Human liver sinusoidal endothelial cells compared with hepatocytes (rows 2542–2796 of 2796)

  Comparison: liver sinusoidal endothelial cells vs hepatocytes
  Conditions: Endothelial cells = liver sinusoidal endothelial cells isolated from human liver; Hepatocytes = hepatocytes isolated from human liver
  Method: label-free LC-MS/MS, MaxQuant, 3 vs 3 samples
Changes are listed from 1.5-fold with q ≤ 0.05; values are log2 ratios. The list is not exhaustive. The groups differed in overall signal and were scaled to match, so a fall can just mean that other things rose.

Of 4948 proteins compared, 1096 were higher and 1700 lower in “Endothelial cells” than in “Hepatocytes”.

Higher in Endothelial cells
Cleavage stimulation factor subunit 1 (CSTF1): +0.9, 3/3 agree; Nuclear pore complex protein Nup133 (NUP133): +0.9, 3/3 agree; Golgi-specific brefeldin A-resistance guanine nucleotide exchange factor 1 (GBF1): +0.9, 3/3 agree; Ras-related protein Ral-B (RALB): +0.8, 3/3 agree; Nuclear mitotic apparatus protein 1 (NUMA1): +0.8, 3/3 agree; Nucleoside diphosphate kinase B (NME2): +0.8, 3/3 agree; Eukaryotic translation initiation factor 3 subunit L (EIF3L): +0.8, 3/3 agree; Glutamine--tRNA ligase (QARS1): +0.8, 3/3 agree; Nucleolin (NCL): +0.8, 3/3 agree; AP-2 complex subunit alpha-1 (AP2A1): +0.8, 3/3 agree; X-ray repair cross-complementing protein 5 (XRCC5): +0.8, 3/3 agree.
Eukaryotic translation initiation factor 2 subunit 1 (EIF2S1): +0.8, 3/3 agree; DNA repair nuclease/redox regulator APEX1 (APEX1): +0.8, 3/3 agree; Nucleoprotein TPR (TPR): +0.8, 3/3 agree; Guanine nucleotide-binding protein-like 3 (GNL3): +0.8, 3/3 agree; RNA-binding protein FXR1 (FXR1): +0.8, 3/3 agree; CCR4-NOT transcription complex subunit 1 (CNOT1): +0.8, 3/3 agree; Bcl-2-associated transcription factor 1 (BCLAF1): +0.8, 3/3 agree; Nuclear pore complex protein Nup155 (NUP155): +0.8, 3/3 agree; DNA-dependent protein kinase catalytic subunit (PRKDC): +0.8, 3/3 agree; Stalled ribosome sensor GCN1 (GCN1): +0.8, 3/3 agree; Protein DEK (DEK): +0.8, 3/3 agree.
ATP-dependent RNA helicase DDX3X (DDX3X/DDX3Y): +0.8, 3/3 agree; Heterogeneous nuclear ribonucleoprotein D0 (HNRNPD): +0.8, 3/3 agree; Eukaryotic translation initiation factor 2 subunit 3 (EIF2S3/EIF2S3B): +0.8, 3/3 agree; Importin subunit alpha-4 (KPNA3): +0.8, 3/3 agree; DCC-interacting protein 13-alpha (APPL1): +0.7, 3/3 agree; Heterogeneous nuclear ribonucleoprotein Q (SYNCRIP): +0.7, 3/3 agree; Threonine--tRNA ligase 1, cytoplasmic (TARS1): +0.7, 3/3 agree; Heterogeneous nuclear ribonucleoprotein H (HNRNPH1): +0.7, 3/3 agree; Splicing factor U2AF 65 kDa subunit (U2AF2): +0.7, 3/3 agree; Heterogeneous nuclear ribonucleoprotein K (HNRNPK): +0.7, 3/3 agree; Ubiquilin-1 (UBQLN1): +0.7, 3/3 agree.
Far upstream element-binding protein 2 (KHSRP): +0.7, 3/3 agree; Cullin-associated NEDD8-dissociated protein 1 (CAND1): +0.7, 3/3 agree; E3 SUMO-protein ligase RanBP2 (RANBP2): +0.7, 3/3 agree; Heterogeneous nuclear ribonucleoprotein U-like protein 2 (HNRNPUL2): +0.7, 3/3 agree; Serine/threonine-protein phosphatase PP1-alpha catalytic subunit (PPP1CA): +0.7, 3/3 agree; Interleukin enhancer-binding factor 3 (ILF3): +0.7, 3/3 agree; 26S proteasome regulatory subunit 10B (PSMC6): +0.7, 3/3 agree; Alanine--tRNA ligase, cytoplasmic (AARS1): +0.7, 3/3 agree; Pre-mRNA-processing-splicing factor 8 (PRPF8): +0.7, 3/3 agree; Guanine nucleotide-binding protein G(i) subunit alpha-2 (GNAI2): +0.7, 3/3 agree; F-actin-capping protein subunit alpha-1 (CAPZA1): +0.6, 3/3 agree.
Programmed cell death 6-interacting protein (PDCD6IP): +0.6, 3/3 agree; SERPINE1 mRNA-binding protein 1 (SERBP1): +0.6, 3/3 agree.

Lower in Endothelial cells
Alpha-1,3-mannosyl-glycoprotein 2-beta-N-acetylglucosaminyltransferase (MGAT1): -1.6, 3/3 agree; S-formylglutathione hydrolase (ESD): -1.6, 3/3 agree; Acylamino-acid-releasing enzyme (APEH): -1.6, 3/3 agree; Dolichyl-diphosphooligosaccharide--protein glycosyltransferase subunit MAGT1 (MAGT1): -1.6, 3/3 agree; Signal peptidase complex subunit 1 (SPCS1): -1.6, 3/3 agree; Polypeptide N-acetylgalactosaminyltransferase 2 (GALNT2): -1.6, 3/3 agree; 1,4-alpha-glucan-branching enzyme (GBE1): -1.6, 3/3 agree; Ubiquitin conjugation factor E4 A (UBE4A): -1.6, 3/3 agree; Vesicle transport through interaction with t-SNAREs homolog 1B (VTI1B): -1.6, 3/3 agree; Adenomatous polyposis coli protein (APC): -1.6, 3/3 agree; Golgi integral membrane protein 4 (GOLIM4): -1.6, 3/3 agree; Protein transport protein Sec61 subunit gamma (SEC61G): -1.6, 3/3 agree; Phospholipid-transporting ATPase IG (ATP11C): -1.6, 3/3 agree; Elongation factor Ts, mitochondrial (TSFM): -1.6, 3/3 agree; ORM1-like protein 2 (ORMDL2): -1.6, 3/3 agree; MICOS complex subunit MIC60 (IMMT): -1.6, 3/3 agree; ER degradation-enhancing alpha-mannosidase-like protein 3 (EDEM3): -1.6, 3/3 agree; Glyoxalase domain-containing protein 4 (GLOD4): -1.6, 3/3 agree; Serum paraoxonase/arylesterase 2 (PON2): -1.6, 3/3 agree; Ras-related protein Rab-5B (RAB5B): -1.6, 3/3 agree; Protein transport protein Sec61 subunit beta (SEC61B): -1.6, 3/3 agree; Catechol O-methyltransferase (COMT): -1.5, 3/3 agree; Metaxin-2 (MTX2): -1.5, 3/3 agree; tRNA methyltransferase 10 homolog C (TRMT10C): -1.5, 3/3 agree; Erbin (ERBIN): -1.5, 3/3 agree; Signal transducer and activator of transcription 2 (STAT2): -1.5, 3/3 agree; Oligosaccharyltransferase complex subunit OSTC (OSTC): -1.5, 3/3 agree.
Peroxiredoxin-2 (PRDX2): -1.5, 3/3 agree; Phosphatidylserine decarboxylase proenzyme, mitochondrial (PISD): -1.5, 3/3 agree; Succinate--CoA ligase [ADP-forming] subunit beta, mitochondrial (SUCLA2): -1.5, 3/3 agree; Pyruvate dehydrogenase E1 component subunit alpha, somatic form, mitochondrial (PDHA1): -1.5, 3/3 agree; Lipid droplet-regulating VLDL assembly factor AUP1 (AUP1): -1.5, 3/3 agree; NADPH:adrenodoxin oxidoreductase, mitochondrial (FDXR): -1.5, 3/3 agree; Pyridoxal-dependent decarboxylase domain-containing protein 1 (PDXDC1): -1.5, 3/3 agree; Junction plakoglobin (JUP): -1.5, 3/3 agree; SLC35A4 upstream open reading frame protein (SLC35A4): -1.5, 3/3 agree; Alpha-N-acetylgalactosaminidase (NAGA): -1.5, 3/3 agree; NAD(P)H-hydrate epimerase (NAXE): -1.5, 3/3 agree; Alpha-1,2-mannosyltransferase ALG9 (ALG9): -1.5, 3/3 agree; RCC1-like G exchanging factor-like protein (RCC1L): -1.5, 2/2 agree; GDP-L-fucose synthase (GFUS): -1.5, 3/3 agree; rRNA methyltransferase 2, mitochondrial (MRM2): -1.5, 3/3 agree; Spectrin alpha chain, non-erythrocytic 1 (SPTAN1): -1.5, 3/3 agree; Adenosine 5'-monophosphoramidase HINT1 (HINT1): -1.5, 3/3 agree; Transmembrane emp24 domain-containing protein 9 (TMED9): -1.5, 3/3 agree; Adenosylhomocysteinase (AHCY): -1.5, 3/3 agree; Nucleobindin-1 (NUCB1): -1.5, 3/3 agree; Staphylococcal nuclease domain-containing protein 1 (SND1): -1.5, 3/3 agree; Acetyl-CoA acetyltransferase, cytosolic (ACAT2): -1.5, 3/3 agree; Endoplasmic reticulum-Golgi intermediate compartment protein 2 (ERGIC2): -1.5, 3/3 agree; Phosphatidylserine synthase 1 (PTDSS1): -1.5, 3/3 agree; Protein RER1 (RER1): -1.5, 3/3 agree; Catenin beta-1 (CTNNB1): -1.5, 3/3 agree; Glutathione S-transferase omega-1 (GSTO1): -1.5, 3/3 agree.
Protein phosphatase Slingshot homolog 3 (SSH3): -1.5, 3/3 agree; Dipeptidyl peptidase 2 (DPP7): -1.5, 3/3 agree; Mitochondrial import inner membrane translocase subunit Tim8 B (TIMM8B): -1.4, 3/3 agree; Proteasome activator complex subunit 2 (PSME2): -1.4, 3/3 agree; Vacuole membrane protein 1 (VMP1): -1.4, 3/3 agree; Dymeclin (DYM): -1.4, 3/3 agree; Apolipoprotein L2 (APOL2): -1.4, 3/3 agree; Prosaposin (PSAP): -1.4, 3/3 agree; Protein lin-7 homolog C (LIN7C): -1.4, 3/3 agree; Vesicle-trafficking protein SEC22b (SEC22B): -1.4, 3/3 agree; Cell adhesion molecule CEACAM1 (CEACAM1): -1.4, 3/3 agree; Alpha-soluble NSF attachment protein (NAPA): -1.4, 3/3 agree; Vesicle transport protein SFT2C (SFT2D3): -1.4, 3/3 agree; Protein scribble homolog (SCRIB): -1.4, 3/3 agree; Dolichyl-diphosphooligosaccharide--protein glycosyltransferase subunit TMEM258 (TMEM258): -1.4, 3/3 agree; Translation initiation factor IF-2, mitochondrial (MTIF2): -1.4, 3/3 agree; Ribose-phosphate pyrophosphokinase 1 (PRPS1): -1.4, 3/3 agree; Leucine-rich PPR motif-containing protein, mitochondrial (LRPPRC): -1.4, 3/3 agree; Armadillo repeat-containing protein 1 (ARMC1): -1.4, 3/3 agree; Transmembrane protein 245 (TMEM245): -1.4, 3/3 agree; Heat shock 70 kDa protein 4L (HSPA4L): -1.4, 3/3 agree; Receptor expression-enhancing protein 5 (REEP5): -1.4, 3/3 agree; Ras-related protein Rab-14 (RAB14): -1.4, 3/3 agree; Mitochondrial-processing peptidase subunit beta (PMPCB): -1.3, 3/3 agree; Syntaxin-5 (STX5): -1.3, 3/3 agree; Mitochondrial antiviral-signaling protein (MAVS): -1.3, 3/3 agree; NADH dehydrogenase [ubiquinone] iron-sulfur protein 5 (NDUFS5): -1.3, 3/3 agree.
Mitochondrial import inner membrane translocase subunit Tim23 (TIMM23/TIMM23B): -1.3, 3/3 agree; Stomatin-like protein 2, mitochondrial (STOML2): -1.3, 3/3 agree; Derlin-2 (DERL2): -1.3, 3/3 agree; Glucosamine 6-phosphate N-acetyltransferase (GNPNAT1): -1.3, 3/3 agree; Endoplasmic reticulum-Golgi intermediate compartment protein 3 (ERGIC3): -1.3, 3/3 agree; Mitochondrial import inner membrane translocase subunit Tim9 (TIMM9): -1.3, 3/3 agree; ATP-dependent Clp protease proteolytic subunit, mitochondrial (CLPP): -1.3, 3/3 agree; FAS-associated factor 2 (FAF2): -1.3, 3/3 agree; Polyribonucleotide nucleotidyltransferase 1, mitochondrial (PNPT1): -1.3, 3/3 agree; Transmembrane reductase CYB561D2 (CYB561D2): -1.3, 3/3 agree; Putative lipid scramblase CLPTM1 (CLPTM1): -1.3, 3/3 agree; Sarcoplasmic/endoplasmic reticulum calcium ATPase 2 (ATP2A2): -1.3, 3/3 agree; Sorting and assembly machinery component 50 homolog (SAMM50): -1.3, 3/3 agree; Signal transducer and activator of transcription 3 (STAT3): -1.3, 3/3 agree; 2-oxoglutarate dehydrogenase complex component E1 (OGDH): -1.3, 3/3 agree; Dolichol-phosphate mannosyltransferase subunit 1 (DPM1): -1.3, 3/3 agree; Cation-dependent mannose-6-phosphate receptor (M6PR): -1.3, 3/3 agree; Eukaryotic initiation factor 4A-II (EIF4A2): -1.3, 3/3 agree; Nucleobindin-2 (NUCB2): -1.3, 3/3 agree; Mitochondrial import inner membrane translocase subunit Tim29 (TIMM29): -1.3, 3/3 agree; Protein transport protein Sec61 subunit alpha isoform 1 (SEC61A1): -1.3, 3/3 agree; Complex I assembly factor TIMMDC1, mitochondrial (TIMMDC1): -1.2, 3/3 agree; Reticulon-4 (RTN4): -1.2, 3/3 agree; Protein transport protein Sec24B (SEC24B): -1.2, 3/3 agree; Cytochrome b5 type B (CYB5B): -1.2, 3/3 agree; Translocon-associated protein subunit gamma (SSR3): -1.2, 3/3 agree; Transmembrane 9 superfamily member 2 (TM9SF2): -1.2, 3/3 agree.
Cofilin-2 (CFL2): -1.2, 3/3 agree; Catenin delta-1 (CTNND1): -1.2, 3/3 agree; Spectrin beta chain, non-erythrocytic 1 (SPTBN1): -1.2, 3/3 agree; La-related protein 4 (LARP4): -1.2, 3/3 agree; Nucleolar protein 3 (NOL3): -1.2, 3/3 agree; Epididymis-specific alpha-mannosidase (MAN2B2): -1.2, 3/3 agree; Aspartate--tRNA ligase, mitochondrial (DARS2): -1.2, 3/3 agree; Ras-related protein Rab-18 (RAB18): -1.2, 3/3 agree; ADP-ribosylation factor-like protein 6-interacting protein 4 (ARL6IP4): -1.1, 3/3 agree; Parkinson disease protein 7 (PARK7): -1.1, 3/3 agree; Two pore channel protein 2 (TPCN2): -1.1, 3/3 agree; Calcium-regulated heat-stable protein 1 (CARHSP1): -1.1, 3/3 agree; Leucine--tRNA ligase, mitochondrial (LARS2): -1.1, 3/3 agree; ADP-ribose pyrophosphatase, mitochondrial (NUDT9): -1.1, 3/3 agree; Pyruvate dehydrogenase E1 component subunit beta, mitochondrial (PDHB): -1.1, 3/3 agree; Isocitrate dehydrogenase [NAD] subunit alpha, mitochondrial (IDH3A): -1.1, 3/3 agree; 2',3'-cyclic-nucleotide 3'-phosphodiesterase (CNP): -1.1, 3/3 agree; Vesicle transport protein GOT1B (GOLT1B): -1.1, 3/3 agree; Cytochrome c (CYCS): -1.1, 3/3 agree; Catenin alpha-1 (CTNNA1): -1.1, 3/3 agree; Reticulon-3 (RTN3): -1.1, 3/3 agree; Lysosome membrane protein 2 (SCARB2): -1.1, 3/3 agree; Annexin A7 (ANXA7): -1.1, 3/3 agree; Protein GOLM2 (GOLM2): -1.1, 3/3 agree; ADP-ribosylation factor-like protein 8B (ARL8B): -1.1, 3/3 agree; Mitochondrial import inner membrane translocase subunit TIM44 (TIMM44): -1.1, 3/3 agree; Protein TFG (TFG): -1.1, 3/3 agree.
182 kDa tankyrase-1-binding protein (TNKS1BP1): -1.1, 3/3 agree; Mitochondrial fission factor (MFF): -1.1, 3/3 agree; Glycogen [starch] synthase, muscle (GYS1): -1.0, 3/3 agree; Histone H2A type 2-A (H2AC18/H2AC20): -1.0, 3/3 agree; Mitochondrial import inner membrane translocase subunit TIM50 (TIMM50): -1.0, 3/3 agree; Single-stranded DNA-binding protein, mitochondrial (SSBP1): -1.0, 3/3 agree; Unconventional myosin-Id (MYO1D): -1.0, 3/3 agree; Tyrosine--tRNA ligase, mitochondrial (YARS2): -1.0, 3/3 agree; Non-selective voltage-gated ion channel VDAC3 (VDAC3): -1.0, 3/3 agree; Palmitoyl-protein thioesterase 1 (PPT1): -1.0, 3/3 agree; ADP-ribosylation factor-like protein 1 (ARL1): -1.0, 3/3 agree; L-lactate dehydrogenase A chain (LDHA): -1.0, 3/3 agree; Protein transport protein Sec23A (SEC23A): -1.0, 3/3 agree; Neurolysin, mitochondrial (NLN): -1.0, 3/3 agree; Phosphopantothenate--cysteine ligase (PPCS): -1.0, 3/3 agree; Protein diaphanous homolog 1 (DIAPH1): -1.0, 3/3 agree; Ketosamine-3-kinase (FN3KRP): -1.0, 3/3 agree; MICOS complex subunit MIC10 (MICOS10): -1.0, 3/3 agree; Golgi reassembly-stacking protein 2 (GORASP2): -1.0, 3/3 agree; Isopentenyl-diphosphate Delta-isomerase 1 (IDI1): -1.0, 3/3 agree; BOS complex subunit NOMO1 (NOMO1): -1.0, 3/3 agree; B-cell receptor-associated protein 31 (BCAP31): -1.0, 3/3 agree; CAAX prenyl protease 1 homolog (ZMPSTE24): -1.0, 3/3 agree; Protein PRRC1 (PRRC1): -1.0, 3/3 agree; Large ribosomal subunit protein P2 (RPLP2): -1.0, 3/3 agree; FAD synthase (FLAD1): -0.9, 3/3 agree; Tensin-2 (TNS2): -0.9, 3/3 agree.
Histone H3.3 (H3-3A): -0.9, 3/3 agree; Cytochrome c oxidase assembly protein COX11, mitochondrial (COX11): -0.9, 3/3 agree; ADP-ribosylation factor-like protein 6-interacting protein 1 (ARL6IP1): -0.9, 3/3 agree; Large ribosomal subunit protein eL22 (RPL22): -0.9, 3/3 agree; Large ribosomal subunit protein uL15 (RPL27A): -0.9, 3/3 agree; Torsin-1A-interacting protein 1 (TOR1AIP1): -0.9, 3/3 agree; Large ribosomal subunit protein uL11 (RPL12): -0.9, 3/3 agree; Protein FMC1 homolog (FMC1/LUC7L2): -0.9, 3/3 agree; Selenocysteine-specific elongation factor (EEFSEC): -0.9, 3/3 agree; Small COPII coat GTPase SAR1A (SAR1A): -0.9, 3/3 agree; Thioredoxin domain-containing protein 12 (TXNDC12): -0.9, 3/3 agree; Large ribosomal subunit protein eL38 (RPL38): -0.9, 3/3 agree; Zinc transporter 7 (SLC30A7): -0.9, 3/3 agree; Vigilin (HDLBP): -0.9, 3/3 agree; Peroxiredoxin-1 (PRDX1): -0.8, 3/3 agree; Proteasome subunit alpha type-3 (PSMA3): -0.8, 3/3 agree; BOS complex subunit NCLN (NCLN): -0.8, 3/3 agree; General vesicular transport factor p115 (USO1): -0.8, 3/3 agree; Leucine-rich repeat-containing protein 59 (LRRC59): -0.8, 3/3 agree; Ubiquitin-ribosomal protein eS31 fusion protein (RPS27A/UBB): -0.8, 3/3 agree; Macrophage migration inhibitory factor (MIF): -0.8, 3/3 agree; Proteasome subunit beta type-3 (PSMB3): -0.8, 3/3 agree; Protein SEC13 homolog (SEC13): -0.8, 3/3 agree; Copine-3 (CPNE3): -0.8, 3/3 agree; Atlastin-3 (ATL3): -0.8, 3/3 agree; DnaJ homolog subfamily A member 1 (DNAJA1): -0.8, 3/3 agree; Glucose-6-phosphate isomerase (GPI): -0.7, 3/3 agree.
Large ribosomal subunit protein uL10 (RPLP0/RPLP0P6): -0.7, 3/3 agree; Reticulocalbin-1 (RCN1): -0.7, 3/3 agree; Sodium/potassium-transporting ATPase subunit alpha-1 (ATP1A1): -0.7, 3/3 agree; Signal peptide peptidase (HM13): -0.7, 3/3 agree; Sec1 family domain-containing protein 1 (SCFD1): -0.7, 3/3 agree; Large ribosomal subunit protein uL22 (RPL17): -0.7, 3/3 agree; Vesicle-fusing ATPase (NSF): -0.7, 3/3 agree; Small ribosomal subunit protein eS7 (RPS7): -0.7, 3/3 agree; Small ribosomal subunit protein eS4, X isoform (RPS4X): -0.7, 3/3 agree; Acylglycerol kinase, mitochondrial (AGK): -0.7, 3/3 agree; ATPase family AAA domain-containing protein 3A (ATAD3A): -0.7, 3/3 agree; Ras-related protein Rab-10 (RAB10): -0.7, 3/3 agree; Small ribosomal subunit protein uS2 (RPSA): -0.7, 3/3 agree; Stomatin (STOM): -0.7, 3/3 agree; Non-selective voltage-gated ion channel VDAC2 (VDAC2): -0.7, 3/3 agree; Small ribosomal subunit protein uS11 (RPS14): -0.6, 3/3 agree; Small ribosomal subunit protein uS10 (RPS20): -0.6, 3/3 agree; Ras-related protein Rab-6A (RAB6A): -0.6, 3/3 agree; Small ribosomal subunit protein uS19 (RPS15): -0.6, 3/3 agree; Large ribosomal subunit protein eL24 (RPL24): -0.6, 3/3 agree.